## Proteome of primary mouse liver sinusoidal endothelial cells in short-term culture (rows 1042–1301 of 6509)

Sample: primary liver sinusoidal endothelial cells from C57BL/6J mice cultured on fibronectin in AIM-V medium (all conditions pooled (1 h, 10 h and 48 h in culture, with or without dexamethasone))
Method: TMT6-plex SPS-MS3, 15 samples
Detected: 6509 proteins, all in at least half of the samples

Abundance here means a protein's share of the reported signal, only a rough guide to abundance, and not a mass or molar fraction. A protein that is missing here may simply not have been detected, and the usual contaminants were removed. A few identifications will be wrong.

| rank | gene | description | share (ppm) |
| --- | --- | --- | --- |
| 1042 | Rcc2 | Protein RCC2 | 230 |
| 1043 | Ccdc93 | Coiled-coil domain-containing protein 93 | 230 |
| 1044 | Tmem109 | Voltage-gated monoatomic cation channel TMEM109 | 220 |
| 1045 | Prkar2a | cAMP-dependent protein kinase type II-alpha regulatory subunit | 220 |
| 1046 | Acadvl | Very long-chain specific acyl-CoA dehydrogenase, mitochondrial | 220 |
| 1047 | Tacc1 | Transforming acidic coiled-coil-containing protein 1 | 220 |
| 1048 | Mtrex | Exosome RNA helicase MTR4 | 220 |
| 1049 | Uchl1 | Ubiquitin carboxyl-terminal hydrolase isozyme L1 | 220 |
| 1050 | Anxa1 | Annexin A1 | 220 |
| 1051 | Lamp1 | Lysosome-associated membrane glycoprotein 1 | 220 |
| 1052 | Ide | Insulin-degrading enzyme | 220 |
| 1053 | Blmh | Bleomycin hydrolase | 220 |
| 1054 | Appl1 | DCC-interacting protein 13-alpha | 220 |
| 1055 | Hibch | 3-hydroxyisobutyryl-CoA hydrolase, mitochondrial | 220 |
| 1056 | Srp72 | Signal recognition particle subunit SRP72 | 220 |
| 1057 | Helz2 | 3'-5' exoribonuclease HELZ2 | 220 |
| 1058 | Plxnb2 | Plexin-B2 | 220 |
| 1059 | Swap70 | Switch-associated protein 70 | 220 |
| 1060 | Ugt2b1 | UDP-glucuronosyltransferase | 220 |
| 1061 | Grpel1 | GrpE protein homolog 1, mitochondrial | 220 |
| 1062 | Nedd4 | E3 ubiquitin-protein ligase NEDD4 | 220 |
| 1063 | Mesd | LRP chaperone MESD | 220 |
| 1064 | Cds2 | Phosphatidate cytidylyltransferase 2 | 220 |
| 1065 | Ybx1 | Y-box-binding protein 1 | 220 |
| 1066 | Map4k4 | Mitogen-activated protein kinase kinase kinase kinase 4 | 220 |
| 1067 | Fkbp4 | Peptidyl-prolyl cis-trans isomerase FKBP4 | 220 |
| 1068 | Atp6v1e1 | V-type proton ATPase subunit E 1 | 220 |
| 1069 | Cav1 | Caveolin-1 | 220 |
| 1070 | Nploc4 | Nuclear protein localization protein 4 homolog | 220 |
| 1071 | Rpl13 | Large ribosomal subunit protein eL13 | 220 |
| 1072 | Prkd2 | Serine/threonine-protein kinase D2 | 220 |
| 1073 | Vac14 | Protein VAC14 homolog | 220 |
| 1074 | Eif3i | Eukaryotic translation initiation factor 3 subunit I | 220 |
| 1075 | Otub1 | Ubiquitin thioesterase OTUB1 | 220 |
| 1076 | Rpl6 | Large ribosomal subunit protein eL6 | 220 |
| 1077 | Naa50 | N-alpha-acetyltransferase 50 | 220 |
| 1078 | Inpp5d | Phosphatidylinositol 3,4,5-trisphosphate 5-phosphatase 1 | 220 |
| 1079 | Rai14 | Ankycorbin | 220 |
| 1080 | U2af2 | Splicing factor U2AF 65 kDa subunit | 220 |
| 1081 | Lrrc47 | Leucine-rich repeat-containing protein 47 | 220 |
| 1082 | Ampd3 | AMP deaminase 3 | 220 |
| 1083 | Exoc4 | Exocyst complex component 4 | 220 |
| 1084 | Krt18 | Keratin, type I cytoskeletal 18 | 220 |
| 1085 | Tubb5 | Tubulin beta-5 chain | 220 |
| 1086 | Rfk | Riboflavin kinase | 220 |
| 1087 | Pdha1 | Pyruvate dehydrogenase E1 component subunit alpha, somatic form, mitochondrial | 220 |
| 1088 | Pea15 | Astrocytic phosphoprotein PEA-15 | 220 |
| 1089 | Pdlim7 | PDZ and LIM domain protein 7 | 210 |
| 1090 | As3mt | Arsenite methyltransferase | 210 |
| 1091 | Apoe | Apolipoprotein E | 210 |
| 1092 | Vps35l | VPS35 endosomal protein-sorting factor-like | 210 |
| 1093 | Mybbp1a | Myb-binding protein 1A | 210 |
| 1094 | Cfl2 | Cofilin-2 | 210 |
| 1095 | Mttp | Microsomal triglyceride transfer protein large subunit | 210 |
| 1096 | Idh2 | Isocitrate dehydrogenase [NADP], mitochondrial | 210 |
| 1097 | Gclc | Glutamate--cysteine ligase catalytic subunit | 210 |
| 1098 | Aak1 | AP2-associated protein kinase 1 | 210 |
| 1099 | Arl8a | ADP-ribosylation factor-like protein 8A | 210 |
| 1100 | Ogfr | Opioid growth factor receptor | 210 |
| 1101 | Itga6 | Integrin alpha-6 | 210 |
| 1102 | Eng | Endoglin | 210 |
| 1103 | Poldip3 | Polymerase delta-interacting protein 3 | 210 |
| 1104 | Rpl11 | Large ribosomal subunit protein uL5 | 210 |
| 1105 | Nfkb2 | Nuclear factor NF-kappa-B p100 subunit | 210 |
| 1106 | Tap2 | Antigen peptide transporter 2 | 210 |
| 1107 | Lrpprc | Leucine-rich PPR motif-containing protein, mitochondrial | 210 |
| 1108 | Prkcsh | Glucosidase 2 subunit beta | 210 |
| 1109 | Bclaf1 | Bcl-2-associated transcription factor 1 | 210 |
| 1110 | Prpf6 | Pre-mRNA-processing factor 6 | 210 |
| 1111 | Adam10 | Disintegrin and metalloproteinase domain-containing protein 10 | 210 |
| 1112 | Glrx3 | Glutaredoxin-3 | 210 |
| 1113 | Hmgcl | Hydroxymethylglutaryl-CoA lyase, mitochondrial | 210 |
| 1114 | Psmd8 | 26S proteasome non-ATPase regulatory subunit 8 | 210 |
| 1115 | Samd9l | Sterile alpha motif domain-containing protein 9-like | 210 |
| 1116 | Nap1l4 | Nucleosome assembly protein 1-like 4 | 210 |
| 1117 | Sae1 | SUMO-activating enzyme subunit 1 | 210 |
| 1118 | Rtn3 | Reticulon-3 | 210 |
| 1119 | Trnt1 | CCA tRNA nucleotidyltransferase 1, mitochondrial | 210 |
| 1120 | Dync1li2 | Cytoplasmic dynein 1 light intermediate chain 2 | 210 |
| 1121 | Arhgef12 | Rho guanine nucleotide exchange factor 12 | 210 |
| 1122 | Plcb4 | Phosphoinositide phospholipase C | 210 |
| 1123 | Slc43a3 | Equilibrative nucleobase transporter 1 | 210 |
| 1124 | Parp1 | Poly [ADP-ribose] polymerase 1 | 210 |
| 1125 | Slmap | Sarcolemmal membrane-associated protein | 210 |
| 1126 | Tpm1 | Tropomyosin 1, alpha | 210 |
| 1127 | Ccdc47 | PAT complex subunit CCDC47 | 210 |
| 1128 | Htt | Huntingtin | 210 |
| 1129 | Gm49804 | Small ribosomal subunit protein eS10 | 210 |
| 1130 | Cpt1a | Carnitine O-palmitoyltransferase 1, liver isoform | 210 |
| 1131 | Scfd1 | Sec1 family domain-containing protein 1 | 210 |
| 1132 | Arap3 | Arf-GAP with Rho-GAP domain, ANK repeat and PH domain-containing protein 3 | 210 |
| 1133 | Dock9 | Dedicator of cytokinesis protein 9 | 210 |
| 1134 | Atp11c | Phospholipid-transporting ATPase 11C | 210 |
| 1135 | Rbms1 | RNA-binding motif, single-stranded-interacting protein 1 | 210 |
| 1136 | Srp54 | Signal recognition particle subunit SRP54 | 210 |
| 1137 | Ppp1r2 | Protein phosphatase inhibitor 2 | 210 |
| 1138 | Gbp5 | Guanylate-binding protein 5 | 210 |
| 1139 | Cul5 | Cullin-5 | 200 |
| 1140 | Scamp1 | Secretory carrier-associated membrane protein 1 | 200 |
| 1141 | Ndufv1 | NADH dehydrogenase [ubiquinone] flavoprotein 1, mitochondrial | 200 |
| 1142 | Nfkb1 | Nuclear factor NF-kappa-B p105 subunit | 200 |
| 1143 | Siae | Sialate O-acetylesterase | 200 |
| 1144 | Esam | Endothelial cell-selective adhesion molecule | 200 |
| 1145 | Pdia5 | Protein disulfide-isomerase A5 | 200 |
| 1146 | Sirt2 | NAD-dependent protein deacetylase sirtuin-2 | 200 |
| 1147 | Ruvbl1 | RuvB-like 1 | 200 |
| 1148 | Blvra | Biliverdin reductase A | 200 |
| 1149 | Pdap1 | 28 kDa heat- and acid-stable phosphoprotein | 200 |
| 1150 | G6pdx | Glucose-6-phosphate 1-dehydrogenase X | 200 |
| 1151 | Rasal2 | RAS protein activator like 2 | 200 |
| 1152 | Cul4b | Cullin-4B | 200 |
| 1153 | Ddx6 | Probable ATP-dependent RNA helicase DDX6 | 200 |
| 1154 | Napa | Alpha-soluble NSF attachment protein | 200 |
| 1155 | Sptlc2 | Serine palmitoyltransferase 2 | 200 |
| 1156 | Ranbp1 | Ran-specific GTPase-activating protein | 200 |
| 1157 | Exoc3 | Exocyst complex component 3 | 200 |
| 1158 | Tlr3 | Toll-like receptor 3 | 200 |
| 1159 | Ptma | Prothymosin alpha | 200 |
| 1160 | Snw1 | SNW domain-containing protein 1 | 200 |
| 1161 | Prmt1 | Protein arginine N-methyltransferase 1 | 200 |
| 1162 | Nptn | Neuroplastin | 200 |
| 1163 | Hook3 | Protein Hook homolog 3 | 200 |
| 1164 | Prkag1 | 5'-AMP-activated protein kinase subunit gamma-1 | 200 |
| 1165 | Lamp2 | Lysosome-associated membrane glycoprotein 2 | 200 |
| 1166 | Luc7l2 | Putative RNA-binding protein Luc7-like 2 | 200 |
| 1167 | Csde1 | Cold shock domain-containing protein E1 | 200 |
| 1168 | Aldh9a1 | 4-trimethylaminobutyraldehyde dehydrogenase | 200 |
| 1169 | Rps18 | Small ribosomal subunit protein uS13 | 200 |
| 1170 | Purb | Transcriptional regulator protein Pur-beta | 200 |
| 1171 | Chmp4b | Charged multivesicular body protein 4b | 200 |
| 1172 | Rap1a | Ras-related protein Rap-1A | 200 |
| 1173 | Oat | Ornithine aminotransferase, mitochondrial | 200 |
| 1174 | Raph1 | Ras association (RalGDS/AF-6) and pleckstrin homology domains 1 | 200 |
| 1175 | Ctdp1 | RNA polymerase II subunit A C-terminal domain phosphatase | 200 |
| 1176 | Marcks | Myristoylated alanine-rich C-kinase substrate | 200 |
| 1177 | Gatd3 | Glutamine amidotransferase-like class 1 domain-containing protein 3, mitochondrial | 200 |
| 1178 | Csnk2a1 | Casein kinase II subunit alpha | 200 |
| 1179 | Abcf1 | ATP-binding cassette sub-family F member 1 | 200 |
| 1180 | Ap2s1 | AP-2 complex subunit sigma | 200 |
| 1181 | Sdf2l1 | Stromal cell-derived factor 2-like protein 1 | 200 |
| 1182 | Adk | Adenosine kinase | 200 |
| 1183 | Cpne1 | Copine-1 | 200 |
| 1184 | Thop1 | Thimet oligopeptidase | 200 |
| 1185 | Golga3 | Golgin subfamily A member 3 | 200 |
| 1186 | Podxl | Podocalyxin | 200 |
| 1187 | Srp68 | Signal recognition particle subunit SRP68 | 200 |
| 1188 | Mmut | Methylmalonyl-CoA mutase, mitochondrial | 200 |
| 1189 | Ipo7 | Importin-7 | 190 |
| 1190 | Washc4 | WASH complex subunit 4 | 190 |
| 1191 | Rps15a | Small ribosomal subunit protein uS8 | 190 |
| 1192 | Atic | Bifunctional purine biosynthesis protein ATIC | 190 |
| 1193 | Skp1 | S-phase kinase-associated protein 1 | 190 |
| 1194 | Arf6 | ADP-ribosylation factor 6 | 190 |
| 1195 | Snx1 | Sorting nexin-1 | 190 |
| 1196 | Cnot1 | CCR4-NOT transcription complex subunit 1 | 190 |
| 1197 | Efhd2 | EF-hand domain-containing protein D2 | 190 |
| 1198 | Ipo9 | Importin-9 | 190 |
| 1199 | Sh3tc1 | SH3 domain and tetratricopeptide repeats 1 | 190 |
| 1200 | Galk2 | N-acetylgalactosamine kinase | 190 |
| 1201 | Pik3c2a | Phosphatidylinositol 4-phosphate 3-kinase C2 domain-containing subunit alpha | 190 |
| 1202 | Cyc1 | Cytochrome c1, heme protein, mitochondrial | 190 |
| 1203 | Ube2m | NEDD8-conjugating enzyme Ubc12 | 190 |
| 1204 | Ppp2r2a | Serine/threonine-protein phosphatase 2A 55 kDa regulatory subunit B alpha isoform | 190 |
| 1205 | Gtf2f2 | General transcription factor IIF subunit 2 | 190 |
| 1206 | Psmb1 | Proteasome subunit beta type-1 | 190 |
| 1207 | Rabep1 | Rab GTPase-binding effector protein 1 | 190 |
| 1208 | Rab8a | Ras-related protein Rab-8A | 190 |
| 1209 | Iigp1c | Interferon inducible GTPase 1C | 190 |
| 1210 | Sp100 | Nuclear autoantigen Sp-100 | 190 |
| 1211 | Acadsb | Short/branched chain specific acyl-CoA dehydrogenase, mitochondrial | 190 |
| 1212 | Psmd6 | 26S proteasome non-ATPase regulatory subunit 6 | 190 |
| 1213 | Ppp2r5a | Serine/threonine-protein phosphatase 2A 56 kDa regulatory subunit alpha isoform | 190 |
| 1214 | Gimap8 | GTPase IMAP family member 8 | 190 |
| 1215 | Sfxn3 | Sideroflexin-3 | 190 |
| 1216 | Naca | Nascent polypeptide-associated complex subunit alpha | 190 |
| 1217 | Unc93b1 | Protein unc-93 homolog B1 | 190 |
| 1218 | Tmcc2 | Transmembrane and coiled-coil domains protein 2 | 190 |
| 1219 | Znfx1 | NFX1-type zinc finger-containing protein 1 | 190 |
| 1220 | H6pd | GDH/6PGL endoplasmic bifunctional protein | 190 |
| 1221 | Atp5po | ATP synthase peripheral stalk subunit OSCP, mitochondrial | 190 |
| 1222 | Srp9 | Signal recognition particle 9 kDa protein | 190 |
| 1223 | Wnk1 | Serine/threonine-protein kinase WNK1 | 190 |
| 1224 | Ilf2 | Interleukin enhancer-binding factor 2 | 190 |
| 1225 | Usp14 | Ubiquitin carboxyl-terminal hydrolase 14 | 190 |
| 1226 | Puf60 | Poly(U)-binding-splicing factor PUF60 | 190 |
| 1227 | Ppfibp1 | Liprin-beta-1 | 190 |
| 1228 | Ubap2l | Ubiquitin-associated protein 2-like | 190 |
| 1229 | Rpl32 | Large ribosomal subunit protein eL32 | 190 |
| 1230 | Hdgfl2 | Hepatoma-derived growth factor-related protein 2 | 190 |
| 1231 | Arhgef15 | Rho guanine nucleotide exchange factor 15 | 190 |
| 1232 | Atp2b1 | Plasma membrane calcium-transporting ATPase 1 | 190 |
| 1233 | Hdac1 | Histone deacetylase 1 | 190 |
| 1234 | Supt5h | Transcription elongation factor SPT5 | 190 |
| 1235 | Ptpn11 | Tyrosine-protein phosphatase non-receptor type 11 | 190 |
| 1236 | Hsd17b10 | 3-hydroxyacyl-CoA dehydrogenase type-2 | 190 |
| 1237 | Dnajb11 | DnaJ homolog subfamily B member 11 | 190 |
| 1238 | Ckb | Creatine kinase B-type | 190 |
| 1239 | Ddost | Dolichyl-diphosphooligosaccharide--protein glycosyltransferase 48 kDa subunit | 190 |
| 1240 | Sqstm1 | Sequestosome-1 | 190 |
| 1241 | Sec62 | Translocation protein SEC62 | 190 |
| 1242 | Pcyox1 | Prenylcysteine oxidase 1 | 190 |
| 1243 | Cab39 | Calcium-binding protein 39 | 190 |
| 1244 | Anxa11 | Annexin A11 | 190 |
| 1245 | Zc3h11a | Zinc finger CCCH domain-containing protein 11A | 180 |
| 1246 | Gpd2 | Glycerol-3-phosphate dehydrogenase, mitochondrial | 180 |
| 1247 | Sec22b | Vesicle-trafficking protein SEC22b | 180 |
| 1248 | Gnpda1 | Glucosamine-6-phosphate deaminase 1 | 180 |
| 1249 | Fxr2 | RNA-binding protein FXR2 | 180 |
| 1250 | Ostf1 | Osteoclast-stimulating factor 1 | 180 |
| 1251 | Fundc2 | FUN14 domain-containing protein 2 | 180 |
| 1252 | Pcna | Proliferating cell nuclear antigen | 180 |
| 1253 | Elmo2 | Engulfment and cell motility protein 2 | 180 |
| 1254 | Psmb7 | Proteasome subunit beta type-7 | 180 |
| 1255 | Fmo5 | Flavin-containing monooxygenase 5 | 180 |
| 1256 | Gls | Glutaminase kidney isoform, mitochondrial | 180 |
| 1257 | Eif4h | Eukaryotic translation initiation factor 4H | 180 |
| 1258 | Ctsc | Dipeptidyl peptidase 1 | 180 |
| 1259 | Usp15 | Ubiquitin carboxyl-terminal hydrolase 15 | 180 |
| 1260 | Ifih1 | Interferon-induced helicase C domain-containing protein 1 | 180 |
| 1261 | Erp29 | Endoplasmic reticulum resident protein 29 | 180 |
| 1262 | Vps11 | Vacuolar protein sorting-associated protein 11 homolog | 180 |
| 1263 | Ecpas | Proteasome adapter and scaffold protein ECM29 | 180 |
| 1264 | Gsdmd | Gasdermin-D | 180 |
| 1265 | Sf3b5 | Splicing factor 3B subunit 5 | 180 |
| 1266 | Metap2 | Methionine aminopeptidase 2 | 180 |
| 1267 | Dpp7 | Dipeptidyl peptidase 2 | 180 |
| 1268 | Dynll2 | Dynein light chain 2, cytoplasmic | 180 |
| 1269 | Itga5 | Integrin alpha-5 | 180 |
| 1270 | Gmps | GMP synthase [glutamine-hydrolyzing] | 180 |
| 1271 | Mta2 | Metastasis-associated protein MTA2 | 180 |
| 1272 | Tcea1 | Transcription elongation factor A protein 1 | 180 |
| 1273 | Fgd5 | FYVE, RhoGEF and PH domain-containing protein 5 | 180 |
| 1274 | Renbp | N-acylglucosamine 2-epimerase | 180 |
| 1275 | Ilf3 | Interleukin enhancer-binding factor 3 | 180 |
| 1276 | Rangap1 | Ran GTPase-activating protein 1 | 180 |
| 1277 | Rab3gap2 | Rab3 GTPase-activating protein non-catalytic subunit | 180 |
| 1278 | Vps8 | Vacuolar protein sorting-associated protein 8 homolog | 180 |
| 1279 | Abcd3 | ATP-binding cassette sub-family D member 3 | 180 |
| 1280 | Cycs | Cytochrome c, somatic | 180 |
| 1281 | Vsir | V-type immunoglobulin domain-containing suppressor of T-cell activation | 180 |
| 1282 | Eif3e | Eukaryotic translation initiation factor 3 subunit E | 180 |
| 1283 | Hs1bp3 | HCLS1-binding protein 3 | 180 |
| 1284 | Slc25a4 | ADP/ATP translocase 1 | 180 |
| 1285 | Rala | Ras-related protein Ral-A | 180 |
| 1286 | Uba6 | Ubiquitin-like modifier-activating enzyme 6 | 180 |
| 1287 | Srgap2 | SLIT-ROBO Rho GTPase-activating protein 2 | 180 |
| 1288 | Fxr1 | RNA-binding protein FXR1 | 180 |
| 1289 | Impdh1 | Inosine-5'-monophosphate dehydrogenase 1 | 180 |
| 1290 | Rap1gds1 | Rap1 GTPase-GDP dissociation stimulator 1 | 180 |
| 1291 | Cep170 | Centrosomal protein of 170 kDa | 180 |
| 1292 | Lrrc8a | Volume-regulated anion channel subunit LRRC8A | 180 |
| 1293 | Myef2 | Myelin expression factor 2 | 180 |
| 1294 | Pon3 | Serum paraoxonase/lactonase 3 | 180 |
| 1295 | Rpl23 | Large ribosomal subunit protein uL14 | 180 |
| 1296 | Tbc1d15 | TBC1 domain family member 15 | 180 |
| 1297 | Cops2 | COP9 signalosome complex subunit 2 | 180 |
| 1298 | Vps26b | Vacuolar protein sorting-associated protein 26B | 180 |
| 1299 | Psme2 | Proteasome activator complex subunit 2 | 180 |
| 1300 | Gnb2 | Guanine nucleotide-binding protein G(I)/G(S)/G(T) subunit beta-2 | 180 |
| 1301 | Niban2 | Protein Niban 2 | 180 |